# Homo sapiens Histone-lysine N-methyltransferase MECOM (MECOM)

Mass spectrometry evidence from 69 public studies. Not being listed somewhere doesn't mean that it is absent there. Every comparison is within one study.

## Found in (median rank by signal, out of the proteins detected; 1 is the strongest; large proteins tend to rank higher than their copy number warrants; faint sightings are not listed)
IGROV1 cells [#1300 of 5200 (1 study)]
SK-OV-3 cells [#1700 of 3900 (1 study)]
tumor [#2500 of 6200 (1 study)]
OVSAHO cells [#2400 of 5000 (1 study)]
kidney organoids [#2100 of 3500 (1 study)]
Ishikawa cells [#3200 of 6800 (1 study)]
ovarian clear cell carcinoma cells [#3000 of 6100 (1 study)]
ovarian tumor [#3500 of 7300 (1 study)]
KYSE-270 cells [#3800 of 8300 (1 study)]
T-ALL cells [#3600 of 7500 (1 study)]
Flp-In T-REx 293 cells [#3900 of 8300 (1 study)]
endothelial colony forming cells [#3900 of 8300 (1 study)]
BT-20 cells [#3900 of 8100 (1 study)]
HPAC cells [#3400 of 6100 (1 study)]
SKOV3-IP1 cells [#3500 of 6300 (1 study)]
SUM159PT cells [#3600 of 6400 (1 study)]
GP2d cells [#3700 of 6700 (1 study)]
MDA-MB-231 cells [#3700 of 6200 (2 studies, 2800 to 4500)]
CD34+ hematopoietic stem/progenitor cells [#3900 of 7000 (1 study)]
PANC-1 cells [#3700 of 5900 (1 study)]
lentoid bodies [#4500 of 8700 (1 study)]
gastric cancer cell lines [#4200 of 7500 (1 study)]
Calu-3 cells (Homo sapiens with Severe acute respiratory syndrome coronavirus 2) [#4500 of 7500 (2 studies, 3800 to 5200)]
AsPC-1 cells [#4300 of 6700 (1 study)]
kidney tubular epithelial cells [#5100 of 9200 (1 study)]
HEK293 cells [#5000 of 8700 (5 studies, 3300 to 5800)]
iPSC-derived endothelial cells [#4500 of 6700 (1 study)]
HT-29 cells [#5000 of 8000 (2 studies, 3700 to 6200)]
Huh7 cells [#5800 of 10000 (2 studies, 5400 to 6200)]
HUVEC [#5300 of 8500 (1 study)]
aortic endothelial cells [#5400 of 8600 (1 study)]
EBC-1 cells [#4900 of 7100 (1 study)]
HEK293T cells [#5300 of 8300 (4 studies, 4000 to 6600)]
LS180 cells [#6200 of 11000 (1 study)]
brain endothelial cells [#5500 of 8500 (1 study)]
1321N1 cells [#6800 of 11000 (1 study)]
MDA-MB-468 cells [#6800 of 11000 (1 study)]

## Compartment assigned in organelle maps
nucleus [NCI-H1975 cells, NCI-H2009 cells, HEK293 cells]
nucleosol [HCC827 cells, NCI-H322 cells]

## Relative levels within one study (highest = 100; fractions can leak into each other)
ovary cancer cell lines 100, upper aerodigestive tract cancer cell lines 82, endometrium cancer cell lines 63, esophagus cancer cell lines 57, down to autonomic ganglia cancer cell lines 16
HCC70 cells 100, SK-BR-3 cells 63, MCF7 cells 59, HCC1954 cells 52, down to HCC1187 cells 24
CAL-51 cells 100, HCC1143 cells 23, MCF7 cells 21, T47D cells 21, down to HCC38 cells 12
MDA-MB-231 cells 100, HCC1937 cells 97, BT-549 cells 53, MDA-MB-453 cells 53, down to HCC2157 cells 43
REH cells 100, RPMI-8402 cells 90, COG-LL-319h cells 36, HAL-01 cells 32, down to CCRF-CEM cells 13
KYSE-270 cells 100
HPAC cells 100, PANC-1 cells 77, AsPC-1 cells 59, SW1990 cells 15
IGROV1 cells 100, OVSAHO cells 41, SK-OV-3 cells 7
fractions of neural stem cells: nucleus 100, whole 28, cytosol 13

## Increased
human HEK293T cells | chronic heat stress 39 °C for 1 day vs 37 °C, wild type | 2.1x (n=3)
human HEK293T cells | chronic heat stress 39 °C for 4 days vs 37 °C, wild type | 1.5x (n=3)
H9 human embryonic stem cells differentiating into induced neurons by NGN2 induction | day 1 vs day 0 of neuronal differentiation | 1.6x (n=2)
H9 human embryonic stem cells differentiating into induced neurons by NGN2 induction | day 2 vs day 0 of neuronal differentiation | 3.2x (n=2)
H9 human embryonic stem cells differentiating into induced neurons by NGN2 induction | day 4 vs day 0 of neuronal differentiation | 8x (n=2)
H9 human embryonic stem cells differentiating into induced neurons by NGN2 induction | day 6 vs day 0 of neuronal differentiation | 6.8x (n=2); this study has 3 more such comparisons
human iPSC-derived endothelial cells vs human induced pluripotent stem cells | iPSC-derived endothelial cells (day 21) vs undifferentiated iPSCs | quantified only in iEC (n=3)
human MDA-MB-231 breast cancer cells | WEHI-092 (10 µM, 24 h) vs DMSO | 1.9x (n=5)
human MDA-MB-231 breast cancer cells | WEHI-092 (24 h) vs DMSO | 1.9x (n=5)

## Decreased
human Calu-3 cells | SARS-CoV-2 infection (24 h) vs mock | 1.6x (n=3)
human HEK293 wild-type cells | hypoxia (1% O2, 1 week) vs normoxia (21% O2) | quantified only in Normoxia (n=3)
human Huh7 hepatoma cells | 10 mM FAC with copper vs untreated | 1.7x (n=4)
proliferative early-passage human IMR90 lung fibroblasts | serum starvation (0.01% FBS, 1 day) vs complete medium | quantified only in untreated (n=3)
human induced pluripotent stem cells 201B7 vs human dermal fibroblasts HDF1388 in culture | iPSC 201B7 vs parental dermal fibroblasts | quantified only in Fibroblasts (n=3)
human MDA-MB-231 breast cancer cells | palbociclib (7 days) vs DMSO, in serum-containing medium | 2.3x (n=2)
human MDA-MB-231 breast cancer cells | palbociclib (7 days) vs DMSO, serum-free medium for the last 24 h | 1.9x (n=3)
human NCI-H1944 lung adenocarcinoma cells | IFN-γ (48 h) vs no IFN-γ, both with negative control siRNA | 1.3x (n=3)
human NCI-H1944 lung adenocarcinoma cells | IFN-γ (48 h) vs no IFN-γ, both with PTP4A1 siRNA | 1.4x (n=3)
human PaTu-8902 pancreatic cancer cells | 5 uM brequinar (24 h) vs DMSO | 1.7x (n=3)
human PaTu-8902 pancreatic cancer cells | 500 nM brequinar (7 days) vs DMSO | 1.6x (n=3)
human PaTu-8902 pancreatic cancer cells | 5 uM brequinar (7 days) vs DMSO | 2.7x (n=3)
human PaTu-8988T pancreatic cancer cells | 5 uM brequinar (24 h) vs DMSO | 2.7x (n=3)
human SKOV3-IP1 ovarian cancer cells | 500 nM decitabine vs untreated | 3.5x (n=3)
human SW1222 colorectal cancer cells | hypoxia vs normoxia, both at pH 6.4 | 3.3x (n=3)
human SW1222 colorectal cancer cells | acidic pH 6.4 vs pH 7.4, both in hypoxia | 3.5x (n=3)

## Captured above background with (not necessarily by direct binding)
BioID streptavidin pull-downs of BirA*-GR from human Flp-In T-REx 293 cells vs streptavidin pull-downs of BirA* control from human Flp-In T-REx 293 cells | BirA*-GR pull-down vs BirA* alone, both with dexamethasone | quantified only in GR Dex (n=2)
anti-FLAG pull-downs from human HAP1 cells | HDAC1-FLAG pull-down vs control pull-down | quantified only in HDAC1-FLAG (n=3)
streptavidin pull-downs from human HEK293T cells transiently expressing BirA* fusion proteins | BirA*-LSD1 pull-down vs BirA*-NLS | 2.3x (n=3)
streptavidin pull-downs from human HEK293T cells transiently expressing BirA* fusion proteins | HDAC1-BirA* pull-down vs BirA*-NLS | 2.6x (n=3)
streptavidin pull-downs from human HEK293T cells transiently expressing BirA* fusion proteins | BirA*-CoREST1 pull-down vs BirA*-NLS | 3.3x (n=3)
streptavidin pull-downs from human HEK293T cells transiently expressing BirA* fusion proteins | BirA*-PHF21A pull-down vs BirA*-NLS | 4.9x (n=3)
streptavidin pull-downs of biotinylated proteins from human HEK293T cells | N-terminal BirA-PAX3-FOXO1 proximity labelling vs BirA alone | quantified only in N-BirA PAX3-FOXO1 (n=4)
streptavidin pull-downs of biotinylated proteins from human HEK293T cells | C-terminal BirA-PAX3-FOXO1 proximity labelling vs BirA alone | quantified only in C-BirA PAX3-FOXO1 (n=4)
streptavidin pull-downs of biotinylated proteins from human HEK293T cells expressing miniTurbo fusions | MAFG miniTurbo pull-down (DMSO) vs NLS-miniTurbo control | 49x (n=2)
streptavidin pull-downs of biotinylated proteins from human HEK293T cells expressing miniTurbo fusions | ZNF746 miniTurbo pull-down (DMSO) vs NLS-miniTurbo control | 15x (n=3)
anti-EVI1 RIME pull-downs from human HNT34 cells | EVI1 pull-down vs IgG control | quantified only in EVI1 pull-down (n=2)
anti-EVI1 immunoprecipitates from nuclear lysates of human MUTZ3 cells vs IgG control immunoprecipitates from nuclear lysates of human MUTZ3 cells | EVI1 IP vs IgG IP, in 4x PLASS control cells | quantified only in EVI1 IP PLASS (n=3)
anti-EVI1 immunoprecipitates from nuclear lysates of human MUTZ3 cells vs IgG control immunoprecipitates from nuclear lysates of human MUTZ3 cells | EVI1 IP vs IgG IP, in 4x PLDLS cells | quantified only in EVI1 IP PLDLS (n=3)
streptavidin pull-downs of biotinylated proteins from human RKO cells expressing TurboID-TRIM52 vs streptavidin pull-downs of biotinylated proteins from human RKO cells expressing TurboID-EGFP | TurboID-TRIM52 pull-down vs TurboID-EGFP pull-down, both untreated | quantified only in TRIM52 untreated (n=3)
anti-EVI1 RIME pull-downs from human UCSD/AML1 cells | EVI1 pull-down vs IgG control | quantified only in EVI1 pull-down (n=2)

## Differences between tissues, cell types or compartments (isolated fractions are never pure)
laser-microdissected epithelial cells from human fallopian tube lesions and high-grade serous carcinoma | FOXJ1-positive vs FOXJ1-negative epithelium | 1.8x lower (n=25)
Homo sapiens HEK293F cells | nuclear fraction vs cytoplasmic fraction | quantified only in nucleus input (n=4)
Homo sapiens | HT-29 cells vs iPSCs | 11x higher (n=3)
human neural stem cells | nucleus vs whole cell input | 3.6x higher (n=4)
human neural stem cells | nucleus vs cytosol | 7.7x higher (n=4)

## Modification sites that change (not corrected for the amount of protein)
K800 acetylation (Q03112): human HAP1 cells | MS-275 (3 µM, 24 h) vs untreated | 1.5x higher (n=3)
S550 phosphorylation (Q03112): human cardiac myocytes (HCM) in culture | 10% serum (10 min) vs untreated | 13x lower (n=4)
S624 phosphorylation (Q03112): human RPE-1 retinal pigment epithelial cells | kinase-dead DYRK1A(K188R)-SFB vs wild-type DYRK1A-SFB overexpression | 1.7x higher (n=4)
S726 phosphorylation (Q03112): human RPE-1 retinal pigment epithelial cells | DYRK1A(WT)-SFB overexpression vs parental | 1.6x lower (n=4)
S726 phosphorylation (Q03112): human RPE-1 retinal pigment epithelial cells | kinase-dead DYRK1A(K188R)-SFB vs wild-type DYRK1A-SFB overexpression | 1.6x higher (n=4)
S740 phosphorylation (Q03112): human pluripotent stem cells differentiating into cerebral organoids | 4 days vs 0 min of differentiation | 2.5x higher (n=4)
S740 phosphorylation (Q03112): human pluripotent stem cells differentiating into cerebral organoids | 8 days vs 0 min of differentiation | 13x higher (n=4)